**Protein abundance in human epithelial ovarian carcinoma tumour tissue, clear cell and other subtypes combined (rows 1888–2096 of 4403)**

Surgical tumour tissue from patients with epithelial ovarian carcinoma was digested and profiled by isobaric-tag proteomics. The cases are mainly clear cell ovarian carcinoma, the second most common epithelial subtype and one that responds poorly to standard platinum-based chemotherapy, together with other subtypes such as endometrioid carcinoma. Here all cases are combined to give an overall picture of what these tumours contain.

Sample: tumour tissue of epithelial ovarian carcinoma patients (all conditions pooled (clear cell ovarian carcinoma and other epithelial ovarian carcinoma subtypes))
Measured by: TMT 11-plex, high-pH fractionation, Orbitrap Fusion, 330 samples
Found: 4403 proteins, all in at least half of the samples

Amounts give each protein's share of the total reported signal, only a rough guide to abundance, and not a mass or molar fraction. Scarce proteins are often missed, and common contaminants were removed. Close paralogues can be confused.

M6PR (Cation-dependent mannose-6-phosphate receptor): 59 ppm
EXOC8 (Exocyst complex component 8): 59 ppm
ACOX1 (Peroxisomal acyl-coenzyme A oxidase 1): 59 ppm
DHRS4 (Dehydrogenase/reductase SDR family member 4): 59 ppm
ELOC (Elongin-C): 59 ppm
LXN (Latexin): 59 ppm
RPLP1 (Large ribosomal subunit protein P1): 59 ppm
PGLYRP2 (N-acetylmuramoyl-L-alanine amidase): 59 ppm
COPS5 (COP9 signalosome complex subunit 5): 59 ppm
SART1 (U4/U6.U5 tri-snRNP-associated protein 1): 59 ppm
PSME3 (Proteasome activator complex subunit 3): 59 ppm
CLPTM1 (Putative lipid scramblase CLPTM1): 58 ppm
PROS1 (Vitamin K-dependent protein S): 58 ppm
AARS2 (Alanine--tRNA ligase, mitochondrial): 58 ppm
GNL1 (Guanine nucleotide-binding protein-like 1): 58 ppm
SFXN3 (Sideroflexin-3): 58 ppm
PPP3CA (Protein phosphatase 3 catalytic subunit alpha): 58 ppm
PATJ (InaD-like protein): 58 ppm, found in 280 of 330
GOLGA2 (Golgin subfamily A member 2): 58 ppm
RBM25 (RNA-binding protein 25): 58 ppm
TARS2 (Threonine--tRNA ligase, mitochondrial): 58 ppm
GCDH (Glutaryl-CoA dehydrogenase, mitochondrial): 58 ppm
CDC73 (Parafibromin): 58 ppm
SEC62 (Translocation protein SEC62): 58 ppm
PRRC2C (Protein PRRC2C): 58 ppm
NEK9 (Serine/threonine-protein kinase Nek9): 58 ppm
IFI30 (Gamma-interferon-inducible lysosomal thiol reductase): 58 ppm
COPS2 (COP9 signalosome complex subunit 2): 58 ppm
TP53I3 (Quinone oxidoreductase PIG3): 58 ppm
DAD1 (Dolichyl-diphosphooligosaccharide--protein glycosyltransferase subunit DAD1): 58 ppm
SNRNP40 (U5 small nuclear ribonucleoprotein 40 kDa protein): 58 ppm
GHITM (Growth hormone-inducible transmembrane protein): 58 ppm
GNG12 (Guanine nucleotide-binding protein G(I)/G(S)/G(O) subunit gamma-12): 57 ppm
CISD2 (CDGSH iron-sulfur domain-containing protein 2): 57 ppm
TXNDC12 (Thioredoxin domain-containing protein 12): 57 ppm
HNF1B (Hepatocyte nuclear factor 1-beta): 57 ppm
SLC25A4 (ADP/ATP translocase 1): 57 ppm
NR5A1 (Steroidogenic factor 1): 57 ppm
DCK (Deoxycytidine kinase): 57 ppm
IGLV3-25 (Immunoglobulin lambda variable 3-25): 57 ppm, found in 310 of 330
SYNPO2 (Synaptopodin-2): 57 ppm
MRPS9 (Small ribosomal subunit protein uS9m): 57 ppm
GRB2 (Growth factor receptor-bound protein 2): 57 ppm
CZIB (CXXC motif containing zinc binding protein): 57 ppm
APP (Amyloid-beta precursor protein): 57 ppm
MCCC1 (Methylcrotonoyl-CoA carboxylase subunit alpha, mitochondrial): 57 ppm
GGCT (Gamma-glutamylcyclotransferase): 56 ppm
ADH1B (All-trans-retinol dehydrogenase [NAD(+)] ADH1B): 56 ppm, found in 290 of 330
SPCS2 (Signal peptidase complex subunit 2): 56 ppm
RAD51B (DNA repair protein RAD51 homolog 2): 56 ppm
CHDH (Choline dehydrogenase, mitochondrial): 56 ppm
ZC3H18 (Zinc finger CCCH domain-containing protein 18): 56 ppm
TSTD1 (Thiosulfate:glutathione sulfurtransferase): 56 ppm
MMP2 (72 kDa type IV collagenase): 56 ppm
COL7A1 (Collagen alpha-1(VII) chain): 56 ppm
DUSP3 (Dual specificity protein phosphatase 3): 56 ppm
BCL11A (BCL11 transcription factor A): 56 ppm
C1QA (Complement C1q subcomponent subunit A): 56 ppm
STXBP3 (Syntaxin-binding protein 3): 56 ppm
RBMXL1 (RNA binding motif protein, X-linked-like-1): 55 ppm
RPA2 (Replication protein A 32 kDa subunit): 55 ppm
PRKCD (Protein kinase C delta type): 55 ppm, found in 320 of 330
EIF2A (Eukaryotic translation initiation factor 2A): 55 ppm
RBP4 (Retinol-binding protein 4): 55 ppm, found in 320 of 330
SMARCA4 (SWI/SNF-related matrix-associated actin-dependent regulator of chromatin subfamily A member 4): 55 ppm
SLC35B2 (Adenosine 3'-phospho 5'-phosphosulfate transporter 1): 55 ppm
NUP107 (Nuclear pore complex protein Nup107): 55 ppm
POTEI (POTE ankyrin domain family member I): 55 ppm, found in 320 of 330
NDUFV2 (NADH dehydrogenase [ubiquinone] flavoprotein 2, mitochondrial): 55 ppm
KPNA3 (Importin subunit alpha-4): 55 ppm
PPME1 (Protein phosphatase methylesterase 1): 55 ppm
FHL1 (Four and a half LIM domains protein 1): 55 ppm
MOV10 (Helicase MOV-10): 55 ppm
SLIRP (SRA stem-loop-interacting RNA-binding protein, mitochondrial): 55 ppm
CD74 (HLA class II histocompatibility antigen gamma chain): 55 ppm
DAG1 (Dystroglycan 1): 55 ppm
NDUFA10 (NADH dehydrogenase [ubiquinone] 1 alpha subcomplex subunit 10, mitochondrial): 54 ppm
DYNLL2 (Dynein light chain 2, cytoplasmic): 54 ppm
BHMT (Betaine--homocysteine S-methyltransferase 1): 54 ppm
MIA3 (Transport and Golgi organization protein 1 homolog): 54 ppm
H2BC20P (Putative histone H2B type 2-C): 54 ppm
USP10 (Ubiquitin carboxyl-terminal hydrolase 10): 54 ppm
EPS15L1 (Epidermal growth factor receptor substrate 15-like 1): 54 ppm
PCK1 (Phosphoenolpyruvate carboxykinase, cytosolic [GTP]): 54 ppm
GGH (Gamma-glutamyl hydrolase): 54 ppm, found in 320 of 330
PDCD11 (Protein RRP5 homolog): 54 ppm
FKBP11 (Peptidyl-prolyl cis-trans isomerase FKBP11): 54 ppm
RAB3GAP2 (Rab3 GTPase-activating protein non-catalytic subunit): 54 ppm
LAMA2 (Laminin subunit alpha-2): 54 ppm
GAK (Cyclin-G-associated kinase): 54 ppm
IK (Protein Red): 53 ppm
HNMT (Histamine N-methyltransferase): 53 ppm
KRAS (GTPase KRas): 53 ppm, found in 240 of 330
PAPSS2 (Bifunctional 3'-phosphoadenosine 5'-phosphosulfate synthase 2): 53 ppm
CPPED1 (Serine/threonine-protein phosphatase CPPED1): 53 ppm
CERT1 (Ceramide transfer protein): 53 ppm
DNAJC9 (DnaJ homolog subfamily C member 9): 53 ppm
BCL7A (B-cell CLL/lymphoma 7 protein family member A): 53 ppm
DHX30 (ATP-dependent RNA helicase DHX30): 53 ppm
GLIPR2 (Golgi-associated plant pathogenesis-related protein 1): 53 ppm
AUP1 (Lipid droplet-regulating VLDL assembly factor AUP1): 53 ppm
PELP1 (Proline-, glutamic acid- and leucine-rich protein 1): 53 ppm
INF2 (Inverted formin-2): 53 ppm
PRAF2 (PRA1 family protein 2): 53 ppm
ATP5ME (ATP synthase F(0) complex subunit e, mitochondrial): 53 ppm
UBA3 (NEDD8-activating enzyme E1 catalytic subunit): 53 ppm
ARMT1 (Damage-control phosphatase ARMT1): 53 ppm
GPS1 (COP9 signalosome complex subunit 1): 53 ppm
B2M (Beta-2-microglobulin): 53 ppm
GAR1 (H/ACA ribonucleoprotein complex subunit 1): 52 ppm
FKBP2 (Peptidyl-prolyl cis-trans isomerase FKBP2): 52 ppm
TAP2 (Antigen peptide transporter 2): 52 ppm
IL7 (Interleukin-7): 52 ppm
TACSTD2 (Tumor-associated calcium signal transducer 2): 52 ppm
GNPDA1 (Glucosamine-6-phosphate deaminase 1): 52 ppm
NDUFB4 (NADH dehydrogenase [ubiquinone] 1 beta subcomplex subunit 4): 52 ppm
CTHRC1 (Collagen triple helix repeat-containing protein 1): 52 ppm
CAV1 (Caveolin-1): 52 ppm
MESD (LRP chaperone MESD): 52 ppm, found in 300 of 330
RBM17 (Splicing factor 45): 52 ppm
SURF4 (Surfeit locus protein 4): 52 ppm
THOC3 (THO complex subunit 3): 52 ppm
RNPS1 (RNA-binding protein with serine-rich domain 1): 52 ppm
TMEM205 (Transmembrane protein 205): 52 ppm
HSP90AA4P (Putative heat shock protein HSP 90-alpha A4): 52 ppm
GPD1L (Glycerol-3-phosphate dehydrogenase 1-like protein): 52 ppm
PFN2 (Profilin-2): 52 ppm
IGHV5-51 (Immunoglobulin heavy variable 5-51): 52 ppm, found in 300 of 330
CSK (Tyrosine-protein kinase CSK): 52 ppm, found in 320 of 330
TOMM34 (Mitochondrial import receptor subunit TOM34): 52 ppm
BRCA2 (Breast cancer type 2 susceptibility protein): 51 ppm
RB1 (Retinoblastoma-associated protein): 51 ppm
IMPA1 (Inositol monophosphatase 1): 51 ppm
CTPS1 (CTP synthase 1): 51 ppm
POLR2A (DNA-directed RNA polymerase II subunit RPB1): 51 ppm
RPL36AL (Ribosomal protein eL42-like): 51 ppm
IPO9 (Importin-9): 51 ppm
SRM (Spermidine synthase): 51 ppm
DTX3L (E3 ubiquitin-protein ligase DTX3L): 51 ppm
CUL1 (Cullin-1): 51 ppm
EMC1 (ER membrane protein complex subunit 1): 51 ppm
ABHD10 (Palmitoyl-protein thioesterase ABHD10, mitochondrial): 51 ppm
STAG2 (Cohesin subunit SA-2): 51 ppm
AZU1 (Azurocidin): 51 ppm
TIPRL (TIP41-like protein): 51 ppm
CUL5 (Cullin-5): 51 ppm
HDGFL2 (Hepatoma-derived growth factor-related protein 2): 51 ppm
VAV2 (Guanine nucleotide exchange factor VAV2): 51 ppm
ADK (Adenosine kinase): 51 ppm
PITPNA (Phosphatidylinositol transfer protein alpha isoform): 50 ppm, found in 320 of 330
PCYT1A (Choline-phosphate cytidylyltransferase A): 50 ppm, found in 320 of 330
CYBB (NADPH oxidase 2): 50 ppm
CMBL (Carboxymethylenebutenolidase homolog): 50 ppm, found in 320 of 330
ENDOD1 (Endonuclease domain-containing 1 protein): 50 ppm
ABHD12 (Lysophosphatidylserine lipase ABHD12): 50 ppm
SRSF10 (Serine/arginine-rich splicing factor 10): 50 ppm
GBF1 (Golgi-specific brefeldin A-resistance guanine nucleotide exchange factor 1): 50 ppm
RAD21 (Double-strand-break repair protein rad21 homolog): 50 ppm
PFDN6 (Prefoldin subunit 6): 50 ppm
WFS1 (Wolframin): 50 ppm
EGFR (Epidermal growth factor receptor): 50 ppm
MRPS22 (Small ribosomal subunit protein mS22): 50 ppm
COPZ1 (Coatomer subunit zeta-1): 50 ppm
FKBP5 (Peptidyl-prolyl cis-trans isomerase FKBP5): 50 ppm
ABCF3 (ATP-binding cassette sub-family F member 3): 50 ppm
MCTS1 (Malignant T-cell-amplified sequence 1): 50 ppm
METAP1 (Methionine aminopeptidase 1): 50 ppm
HIP1R (Huntingtin-interacting protein 1-related protein): 50 ppm, found in 320 of 330
PYM1 (Partner of Y14 and mago): 50 ppm
PMVK (Phosphomevalonate kinase): 50 ppm, found in 320 of 330
ZC3H15 (Zinc finger CCCH domain-containing protein 15): 50 ppm
DPF3 (Zinc finger protein DPF3): 50 ppm
HABP2 (Factor VII-activating protease): 50 ppm
CDIPT (CDP-diacylglycerol--inositol 3-phosphatidyltransferase): 50 ppm, found in 310 of 330
CPOX (Oxygen-dependent coproporphyrinogen-III oxidase, mitochondrial): 50 ppm
SLC25A12 (Electrogenic aspartate/glutamate antiporter SLC25A12, mitochondrial): 49 ppm
CHMP1A (Charged multivesicular body protein 1a): 49 ppm, found in 320 of 330
AGFG1 (Arf-GAP domain and FG repeat-containing protein 1): 49 ppm
RRS1 (Ribosome biogenesis regulatory protein homolog): 49 ppm
PPIL1 (Peptidyl-prolyl cis-trans isomerase-like 1): 49 ppm, found in 320 of 330
SRPRA (Signal recognition particle receptor subunit alpha): 49 ppm
ZNF512 (Zinc finger protein 512): 49 ppm
IGHV3-43D (Immunoglobulin heavy variable 3-43D): 49 ppm, found in 310 of 330
SKIC2 (Superkiller complex protein 2): 49 ppm
MTA1 (Metastasis-associated protein MTA1): 49 ppm, found in 320 of 330
NSDHL (Sterol-4-alpha-carboxylate 3-dehydrogenase, decarboxylating): 49 ppm
CBX1 (Chromobox protein homolog 1): 49 ppm, found in 310 of 330
PCNP (PEST proteolytic signal-containing nuclear protein): 49 ppm
CHTOP (Chromatin target of PRMT1 protein): 49 ppm
ZFR (Zinc finger RNA-binding protein): 49 ppm
ARFGEF2 (Brefeldin A-inhibited guanine nucleotide-exchange protein 2): 49 ppm, found in 320 of 330
NECTIN2 (Nectin-2): 49 ppm
AP3M1 (AP-3 complex subunit mu-1): 49 ppm
AKR1B10 (Aldo-keto reductase family 1 member B10): 49 ppm, found in 280 of 330
GCLM (Glutamate--cysteine ligase regulatory subunit): 49 ppm
PYCR3 (Pyrroline-5-carboxylate reductase 3): 49 ppm
FGF1 (Fibroblast growth factor 1): 49 ppm
SLC44A2 (Choline transporter-like protein 2): 49 ppm, found in 320 of 330
LRRFIP1 (Leucine-rich repeat flightless-interacting protein 1): 49 ppm, found in 320 of 330
RHOT2 (Mitochondrial Rho GTPase 2): 49 ppm
TWF2 (Twinfilin-2): 49 ppm
DDX19B (ATP-dependent RNA helicase DDX19B): 48 ppm, found in 210 of 330
TMEM214 (Transmembrane protein 214): 48 ppm
ADRM1 (Proteasomal ubiquitin receptor ADRM1): 48 ppm
JCHAIN (Immunoglobulin J chain): 48 ppm, found in 310 of 330
FAHD1 (Oxaloacetate tautomerase FAHD1, mitochondrial): 48 ppm
PTMS (Parathymosin): 48 ppm
CCDC93 (Coiled-coil domain-containing protein 93): 48 ppm
NCOA5 (Nuclear receptor coactivator 5): 48 ppm